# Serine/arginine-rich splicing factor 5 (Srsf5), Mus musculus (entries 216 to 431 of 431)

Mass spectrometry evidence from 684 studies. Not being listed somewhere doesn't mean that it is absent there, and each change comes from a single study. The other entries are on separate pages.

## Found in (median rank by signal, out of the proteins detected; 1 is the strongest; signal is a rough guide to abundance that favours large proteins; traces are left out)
- colon enterocytes | no. 900 of 1500 (1 study)
- colon | no. 1500 of 3900 (9 studies, middle half 1300 to 1900)
- bone marrow neutrophils | no. 1500 of 4000 (3 studies, 1400 to 1900)
- colon secretory progenitor cells | no. 790 of 1100 (1 study)
- back skin | no. 1400 of 3600 (1 study)
- LLC cells | no. 1800 of 5500 (1 study)
- naive CD4+ T cells | no. 1400 of 3500 (4 studies, 780 to 2900)
- lung | no. 1800 of 5700 (18 studies, middle half 1400 to 2300)
- brain endothelial cells | no. 1600 of 4300 (5 studies, 240 to 2600)
- kidney (Mus musculus with Mouse kidney parvovirus) | no. 1100 of 2100 (1 study)
- prostate | no. 1400 of 3100 (2 studies, 1200 to 1600)
- peritoneal exudate cells | no. 1700 of 4700 (1 study)
- kidney tubules | no. 1900 of 6100 (2 studies, 1400 to 2400)
- left ventricle | no. 1700 of 4900 (4 studies, 1300 to 2600)
- bone marrow-derived dendritic cells (Mus musculus with Murine coronavirus) | no. 1300 of 2600 (1 study)
- bEnd.3 cells | no. 1800 of 5300 (2 studies, 1200 to 2400)
- B16 cells | no. 1900 of 5600 (1 study)
- CT26 cells | no. 1200 of 2100 (1 study)
- glomeruli | no. 2500 of 9700 (1 study)
- glomerulus | no. 1600 of 4200 (5 studies, 360 to 2800)
- lung fibroblasts | no. 2200 of 7100 (1 study)
- Hoxb8-derived macrophages | no. 1700 of 4300 (1 study)
- liver | no. 1800 of 4800 (73 studies, middle half 1500 to 2200)
- sciatic nerve | no. 2100 of 6400 (5 studies, 1500 to 4000)
- kidney | no. 1900 of 5100 (23 studies, middle half 1300 to 2500)
- kidney cortex | no. 1100 of 1800 (1 study)
- lymph node T cells | no. 2200 of 7000 (1 study)
- pancreas | no. 2300 of 7400 (2 studies, 1900 to 2700)
- motor cortex | no. 1200 of 2100 (1 study)
- epididymal white adipose tissue | no. 1900 of 4600 (4 studies, 1200 to 2300)
- brain | no. 2000 of 5400 (35 studies, middle half 1200 to 2500)
- forepaw | no. 1600 of 3500 (1 study)
- mixed forebrain culture | no. 1600 of 3300 (1 study)
- hippocampal slice culture | no. 1200 of 1800 (1 study)
- GT1-7 cells | no. 1700 of 3700 (1 study)
- hippocampus | no. 2000 of 4900 (26 studies, middle half 1500 to 2300)
- muscle-tendon junction | no. 1700 of 3400 (1 study)
- aortic root | no. 1400 of 2400 (1 study)
- hypothalamus | no. 2300 of 6200 (4 studies, 2000 to 2400)
- muscle | no. 1700 of 3500 (2 studies, 1200 to 2200)
- heart left ventricle | no. 1900 of 4200 (3 studies, 1000 to 2200)
- synovial fluid cells | no. 1600 of 3100 (1 study)
- prefrontal cortex | no. 2200 of 5600 (4 studies, 1500 to 3100)
- midbrain | no. 2100 of 5100 (1 study)
- abscess interface (Mus musculus with Staphylococcus aureus) | no. 1400 of 2200 (1 study)
- lung neutrophils | no. 1900 of 4000 (2 studies, 1700 to 2100)
- oocytes | no. 2100 of 4800 (2 studies, 1800 to 2400)
- alveolar macrophages | no. 1900 of 4000 (1 study)
- peripheral nerve | no. 1600 of 2900 (1 study)
- ML-1 cells | no. 2600 of 7000 (1 study)
- kidney abscess (Mus musculus with Staphylococcus aureus) | no. 1400 of 2100 (1 study)
- late 2-cell embryo | no. 2200 of 5200 (2 studies, 1900 to 2600)
- MPC3 cells | no. 1600 of 2500 (1 study)
- cortical cultures (Mus musculus with Human alphaherpesvirus 1) | no. 2100 of 4100 (1 study)
- cerebral cortex | no. 2200 of 4500 (13 studies, middle half 1400 to 2400)
- gastric epithelial cells | no. 2200 of 4400 (1 study)
- striatum | no. 2500 of 5700 (7 studies, 710 to 3400)
- colon epithelial cells | no. 2300 of 4700 (5 studies, 1600 to 2800)
- circle of Willis | no. 2100 of 4000 (1 study)
- aorta | no. 2200 of 4400 (3 studies, 1500 to 2700)
- spinal cord | no. 2000 of 3500 (3 studies, 810 to 2200)
- gonadal adipose tissue | no. 2700 of 6400 (1 study)
- diaphragm | no. 2700 of 6100 (1 study)
- heart | no. 2400 of 4800 (13 studies, middle half 1700 to 3000)
- cardiomyocytes | no. 2600 of 5500 (1 study)
- full-grown oocytes | no. 2000 of 3400 (1 study)
- cultured hippocampal neurons | no. 2300 of 4400 (1 study)
- right ventricle | no. 2500 of 5000 (2 studies, 2300 to 2700)
- hippocampal graft (Homo sapiens with Mus musculus) | no. 3100 of 7600 (1 study)
- blood myeloid cells | no. 2800 of 6000 (1 study)
- spinal cord neural stem cells | no. 2600 of 5400 (1 study)
- brown adipose tissue | no. 2500 of 4700 (5 studies, 1800 to 2900)
- sperm | no. 2200 of 3800 (2 studies, 1600 to 2800)
- peritoneal mast cells | no. 2600 of 4700 (1 study)
- soleus muscle | no. 2700 of 4900 (4 studies, 2500 to 3300)
- subcutaneous white adipose tissue | no. 3000 of 6100 (1 study)
- colon (Mus musculus with Citrobacter rodentium) | no. 2800 of 4700 (1 study)
- tendon | no. 2500 of 3600 (1 study)
- left atrium | no. 3000 of 5300 (2 studies, 2500 to 3500)
- right atrium | no. 3100 of 5500 (2 studies, 2400 to 3800)
- thalamus | no. 3900 of 8800 (1 study)
- cecum | no. 2800 of 4200 (1 study)
- retinal progenitor cells | no. 3200 of 4700 (1 study)
- nucleus accumbens | no. 3700 of 5400 (1 study)

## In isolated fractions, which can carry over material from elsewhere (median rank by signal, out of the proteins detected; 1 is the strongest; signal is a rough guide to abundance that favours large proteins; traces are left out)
- liver, nucleus | no. 64 of 2800 (1 study)
- brain, nucleus | no. 110 of 3100 (1 study)
- iKras PDAC cells, RNA-bound proteins (OOPS interface) | no. 120 of 2200 (1 study)
- pachytene/diplotene/diakinesis spermatocytes, chromatin | no. 130 of 2000 (1 study)
- dental epithelium, cytoplasm | no. 95 of 790 (1 study)
- pluripotent stem cells, chromatin | no. 320 of 5600 (1 study)
- liver, nuclear extract | no. 430 of 6500 (1 study)
- T-cell blasts, exosomes | no. 300 of 3100 (1 study)
- RAW264.7 cells, extracellular vesicles | no. 170 of 930 (1 study)
- embryonic stem cells, mitotic chromosomes | no. 310 of 3100 (1 study)
- embryonic stem cells, chromatin | no. 330 of 3400 (6 studies, 22 to 680)
- forebrain excitatory neurons, nucleus | no. 280 of 2100 (1 study)
- kidney, nuclear extract | no. 510 of 7200 (1 study)
- C2C12 cells, nucleus | no. 470 of 5800 (1 study)
- brain microvessels, microvascular fragments | no. 600 of 9100 (1 study)
- brain, RNA-bound proteins (XRNAX) | no. 170 of 670 (1 study)
- early differentiated embryonic stem cells, chromatin | no. 440 of 4200 (1 study)
- tail tendon, high salt/SDS extract | no. 260 of 1100 (1 study)
- bone marrow, cytoplasm | no. 670 of 7300 (1 study)
- leptotene/zygotene spermatocytes, chromatin | no. 320 of 1700 (1 study)
- liver, pericentric heterochromatin | no. 360 of 2100 (1 study)
- MIN6 cells, extracellular vesicles | no. 280 of 1100 (1 study)
- embryonic stem cells, nuclear extract | no. 500 of 3200 (2 studies, 390 to 610)
- epiblast stem cells, chromatin | no. 550 of 4000 (1 study)
- small intestinal epithelial cells, cytosol | no. 680 of 4900 (1 study)
- retina outer nuclear layer, outer nuclear layer | no. 550 of 3200 (1 study)
- pancreas, soluble fraction | no. 630 of 4000 (1 study)
- embryonic stem cells, nucleus | no. 640 of 4200 (3 studies, 170 to 700)
- small intestinal epithelial cells, membranes | no. 800 of 6400 (1 study)
- C2C12 cells, cytoplasm | no. 870 of 6900 (1 study)
- tail tendon, soluble fraction | no. 530 of 2600 (1 study)
- bone marrow, membranes | no. 990 of 8500 (1 study)
- hepatic stellate cells, membranes | no. 710 of 3900 (1 study)
- bone marrow-derived dendritic cells, phagosomes | no. 580 of 2300 (1 study)
- lung, nuclear extract | no. 1200 of 7400 (1 study)
- cortical neuron soma, soma | no. 1000 of 5800 (1 study)
- liver, post-nuclear supernatant | no. 910 of 3800 (1 study)
- mesothelial cells, cytosol | no. 970 of 4200 (1 study)
- T-cell blasts, T-cell immunological synaptosomes | no. 880 of 3300 (1 study)
- cerebral cortex, cytosol | no. 1400 of 8200 (1 study)
- stem cells, chromatin | no. 1000 of 4300 (1 study)
- GT1-7 cells, mitochondria | no. 960 of 3400 (1 study)
- bone marrow neutrophils, neutrophil extracellular traps | no. 1200 of 4600 (1 study)
- hippocampus, cytosol | no. 1600 of 7800 (1 study)
- mesothelial cells, membranes | no. 1400 of 6000 (1 study)
- cerebral cortex, synaptoneurosomes | no. 2000 of 8600 (1 study)

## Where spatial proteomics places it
- nucleus | liver

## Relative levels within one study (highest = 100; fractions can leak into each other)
- blastocyst 100, morula 55, 8-cell embryo 38, 4-cell embryo 31, down to late 1-cell embryo 12
- liver nucleus 100, brain nucleus 47, liver pericentric heterochromatin 11, brain pericentric heterochromatin 1
- microglia 100, cultured microglia 36, BV-2 cells 23
- liver 100, small intestine 87, kidney 77, bone marrow 69, down to heart 21
- paw skin 100, dorsal root ganglion 55, dorsal spinal cord 32, sciatic nerve 18
- cerebellum 100, olfactory bulb 76, frontal cortex 55, hippocampus 52, down to tectum 44
- fractions of 4T1 cells: small extracellular vesicles 100, 2800 g pellet 33, blebbisomes 21, large extracellular vesicles 20, down to motile vesicles 4

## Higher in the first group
- trametinib plus nintedanib (7 days) vs untreated — secreted proteins in concentrated culture supernatant of mouse 9091 pancreatic cancer cells — 2-fold (n=3)
- neonatal vs normal-hearing adult — cochleae of male BALB/c mice vs cochleae of adult male BALB/c mice — quantified only in Neonate (n=3)
- 120 h vs 0 h — mouse embryonic stem cell-derived gastruloids — 1.8-fold (n=3)
- Bud23 knockout (Mck-Cre) vs Cre-negative littermate control — hearts of 26-day-old Bud23 fl/fl mice — 1.6-fold (n=3)
- AAV wild-type Rbm20 vs PBS, in wild-type mice — hearts of mice — 1.4-fold (n=4)
- type 2 diabetes (DMSO vehicle) vs healthy control — hippocampus of adult mice — 1.6-fold (n=4)
- hypoxia (10% O2) 24 h vs normoxia — mouse HL-1 cardiomyocyte cells — 2.1-fold (n=3)
- hypoxia (10% O2) 48 h vs normoxia — mouse HL-1 cardiomyocyte cells — 1.9-fold (n=3)
- wild-type Citrobacter rodentium infection vs uninfected — intestinal epithelial cells isolated from the colon of mice — 1.8-fold (n=2)
- unilateral ureteral obstruction vs sham operation — kidney of adult mice — 2.4-fold (n=5)
- late 2-cell embryo vs late 1-cell embryo — mouse oocytes and preimplantation embryos — 1.8-fold (n=3)
- Apc/Smad4 intestinal cancer cachexia vs wild-type littermates, females — liver of C57BL/6N-background mice — 1.4-fold (n=2)
- SEKI melanoma xenograft cachexia vs tumour-free controls, females — liver of BALB/c nude mice — 1.4-fold (n=2)
- 4T1 tumor-bearing sham-irradiated vs non-tumor-bearing control — lungs of adult female Balb/c mice — 2.4-fold (n=4)
- 32 °C vs 37 °C, both in 350 mOsm/l medium — quiescent primary lung fibroblasts from mice, grown to confluence in culture — 1.4-fold (n=2)
- IL-4 vs untreated — cultured primary mouse mast cells — 1.9-fold (n=4)
- IgE and IL-4 vs untreated — cultured primary mouse mast cells — 2.2-fold (n=4)
- IL-4 and IL-33 vs untreated — cultured primary mouse mast cells — 1.8-fold (n=4)
- IgE, IL-4 and IL-33 vs untreated — cultured primary mouse mast cells — 1.5-fold (n=4)
- IFN-γ activation vs resting — phagosomes isolated from RAW264.7 mouse macrophages — 3.9-fold (n=3)
- Pkp2 conditional knockout vs control — right ventricle of mice — 1.7-fold (n=5)
- spared nerve injury vs sham surgery, 14 days after — sciatic nerve of 4-week-old male mice — 1.5-fold (n=6)
- corneal abrasion (18 h) vs basal, in Pax6+/+ mice — tears of adult female mice — 1.6-fold (n=5)

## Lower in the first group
- 4 weeks vs 1 week of age — brain of C57BL/6J mice — 1.7-fold (n=9)
- C. rodentium-attached vs non-attached cells, CRM12 infection at 6 dpi — EpCAM+ colonic epithelial cells sorted from distal colon of C57BL/6 mice — 1.3-fold (n=3)
- day 4 neutrophils vs day 0 progenitors, control cells — neutrophils differentiated from mouse Hoxb8 cells for 4 days vs mouse Hoxb8 cell-derived progenitors, before differentiation — 2.1-fold (n=3)
- high-fat diet-induced obesity vs chow-fed control — inguinal white adipose tissue of adult male C57BL/6J mice — 2.2-fold (n=5)
- 4 weeks vs 1 week of age — kidney of C57BL/6J mice — 1.9-fold (n=10)
- postnatal day 1 vs embryonic day 15.5, wild type — whole lenses of postnatal day 1 C57BL/6J mice vs whole lenses of embryonic day 15.5 C57BL/6J mice — 1.4-fold (n=3)
- postnatal day 30 vs postnatal day 1, wild type — whole lenses of postnatal day 30 C57BL/6J mice vs whole lenses of postnatal day 1 C57BL/6J mice — 1.4-fold (n=3)
- lorlatinib vs DMSO — mouse lung tumor-derived cells expressing Eml4-Alk variant 1 — 1.8-fold (n=4)
- postnatal day 15 vs day 10 — oocytes isolated from mouse ovaries — 7.5-fold (n=6)
- beta-cell Vps41 knockout vs floxed control — pancreatic islets of female mice — 1.6-fold (n=3)

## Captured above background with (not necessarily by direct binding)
- anti-RBM5 rabbit antibody pull-down vs no-antibody control, wild type — brain tissue of wild-type and R6/2 Huntington's disease model mice, co-immunoprecipitation — quantified only in WT RBM5 rabbit Ab (n=4)
- UV cross-linked vs non-cross-linked, wild type — RNA-bound peptides from brain cells of 12-week-old wild-type and R6/2 Huntington's disease model mice — quantified only in WT UV (n=5)
- IRSp53-GFP pull-down vs GFP alone, both untreated — anti-GFP pull-downs from mouse CAD cells — 7.3-fold (n=5)
- FUS pull-down vs control pull-down — affinity pull-downs from cultured mouse cells — 2.6-fold (n=4)
- TRF2 ChIP vs IgG ChIP — ChIP pull-downs of crosslinked chromatin from mouse R1E embryonic stem cells — 2.7-fold (n=4)
- EU-labelled vs no-EU control, 2 h of NANOG degradation — EU-RNA click-chemistry pull-downs from mouse embryonic stem cells — quantified only in EU 2 h (n=3)
- EU-labelled vs no-EU control, 6 h of NANOG degradation — EU-RNA click-chemistry pull-downs from mouse embryonic stem cells — 7.5-fold (n=3)
- KLF5 antibody pull-down vs IgG control — anti-KLF5 and control IgG immunoprecipitations from mouse E14 embryonic stem cells — 5.5-fold (n=3)
- FLAG-Par3A pull-down vs FLAG alone — anti-FLAG pull-downs from mouse IMCD cells transfected with FLAG-tagged constructs — quantified only in Par3A bait (n=4)
- GR ChIP vs IgG ChIP, low-fat diet — anti-GR chromatin pull-downs from liver of mice on a low-fat diet vs anti-IgG chromatin pull-downs from liver of mice on a low-fat diet — quantified only in LF GR (n=3)
- TRF2 ChIP vs IgG ChIP — ChIP pull-downs of crosslinked chromatin from mouse liver — 5.5-fold (n=4)
- anti-ARGLU1 pull-down vs IgG, both vehicle-treated — RIME antibody pull-downs from mouse Neuro-2a cells — 2.4-fold (n=2)
- anti-ARGLU1 pull-down vs IgG, both dexamethasone-treated — RIME antibody pull-downs from mouse Neuro-2a cells — 5.1-fold (n=2)
- wild-type SFPQ pull-down vs empty vector — co-immunoprecipitations from mouse N2A cells expressing HA-tagged human SFPQ variants or empty vector — 2.4-fold (n=4)
- altSFPQ pull-down vs empty vector — co-immunoprecipitations from mouse N2A cells expressing HA-tagged human SFPQ variants or empty vector — 2.3-fold (n=4)
- NLS-truncated SFPQ pull-down vs empty vector — co-immunoprecipitations from mouse N2A cells expressing HA-tagged human SFPQ variants or empty vector — 2.1-fold (n=4)
- p3xFlag-HMGB1 pull-down vs non-tagged HMGB1 control, both LPS-treated — anti-FLAG pull-downs from culture supernatant of mouse SIM-A9 microglial cells with doxycycline-induced HMGB1 expression — 2.6-fold (n=3)

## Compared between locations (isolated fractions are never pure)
- MoVes vs small EVs — extracellular vesicles from mouse 4T1 breast cancer cells — 21-fold lower (n=3)
- pericentric heterochromatin vs whole nuclei, brain — Mus musculus brain — 45-fold lower (n=3)
- cerebellum vs frontal cortex — Mus musculus — 1.8-fold higher (n=8)
- GFP-positive interneurons vs GFP-negative cells, both from sham mice — Mus musculus — 1.7-fold higher (n=6)
- dorsal spinal cord vs dorsal root ganglia — Mus musculus — 1.7-fold lower (n=6)
- liver vs brain — Mus musculus — 1.4-fold higher (n=2)
- pericentric heterochromatin vs whole nuclei, liver — Mus musculus liver — 7.7-fold lower (n=3)
- lung vs liver, ZT7 — Mus musculus nuclear extract — 3-fold lower (n=3)
- outer nuclear layer vs photoreceptor segments, in control mice — Mus musculus — 9.7-fold higher (n=6)
- exosomes vs parental cell lysate — Mus musculus T-cell blasts — 4.4-fold higher (n=3)
- TIS vs parental cell lysate — Mus musculus T-cell blasts — 2-fold lower (n=3)
- exosomes vs parental cell lysate — Mus musculus T-cell blasts — 1.7-fold higher (n=3)

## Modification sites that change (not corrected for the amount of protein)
- S116 phosphorylation (O35326): pilocarpine-induced status epilepticus vs mock treatment, both 4 h after, diazepam given to both — hippocampus of adult male C57BL/6N mice — 1.4-fold higher (n=4)
- S120 phosphorylation (O35326): high KCl (56 mM, 5 min) vs low KCl (5.6 mM, 5 min) — cultured hippocampal neurons from mouse embryos (DIV21) — 2.6-fold higher (n=4)
- S224 phosphorylation (O35326): MEK inhibitor vs DMSO — mouse Ba/F3 pro-B cells expressing JAK2 V617F — 2-fold higher (n=4)
- S230 phosphorylation (O35326): HBSS starvation (1 h) vs fed DMEM, in ULK1-re-expressing cells — ULK1/ULK2 double knockout mouse embryonic fibroblasts — 2.3-fold lower (n=5)
- S245 phosphorylation (O35326): TNF vs untreated, both insulin-stimulated — mouse 3T3-L1 adipocytes differentiated in culture — 1.5-fold higher (n=4)
- S245 phosphorylation (O35326): JAK2 V617F vs wild-type JAK2, both untreated — mouse Ba/F3 pro-B cells expressing JAK2 — 1.9-fold lower (n=4)
- S245 phosphorylation (O35326): EPO vs untreated, wild-type JAK2 — mouse Ba/F3 pro-B cells expressing JAK2 — 1.7-fold lower (n=4)
- S245 phosphorylation (O35326): ruxolitinib and EPO vs EPO alone, wild-type JAK2 — mouse Ba/F3 pro-B cells expressing JAK2 — 1.6-fold higher (n=4)
- S245 phosphorylation (O35326): Ybx1 shRNA knockdown vs non-targeting shRNA — mouse Ba/F3 pro-B cells expressing JAK2 V617F — 1.6-fold higher (n=4)
- S245 phosphorylation (O35326): HBSS starvation (1 h) vs fed DMEM, in ULK1-re-expressing cells — ULK1/ULK2 double knockout mouse embryonic fibroblasts — 2.1-fold lower (n=5)
- S247 phosphorylation (O35326): dexamethasone vs untreated, both insulin-stimulated — mouse 3T3-L1 adipocytes differentiated in culture — 1.7-fold higher (n=4)
- S247 phosphorylation (O35326): TNF vs untreated, both insulin-stimulated — mouse 3T3-L1 adipocytes differentiated in culture — 1.6-fold higher (n=4)
- S250 phosphorylation (O35326): dexamethasone vs untreated, both insulin-stimulated — mouse 3T3-L1 adipocytes differentiated in culture — 1.8-fold higher (n=4)
- S250 phosphorylation (O35326): TNF vs untreated, both insulin-stimulated — mouse 3T3-L1 adipocytes differentiated in culture — 1.6-fold higher (n=4)
- S250 phosphorylation (O35326): quizartinib (24 h) vs untreated — mouse Ba/F3 cells expressing FLT3-ITD with the insertion in the juxtamembrane domain — 2.9-fold higher (n=4)
- S90 phosphorylation (O35326): 4OHT induction of cRAF-ErT2 (2 h) vs non-induced, both with DMSO — Erk1-knockout, Erk2-null mouse embryonic stem cells expressing analogue-sensitive Erk2 Q103A and inducible cRAF-ErT2 — 2.6-fold higher (n=3)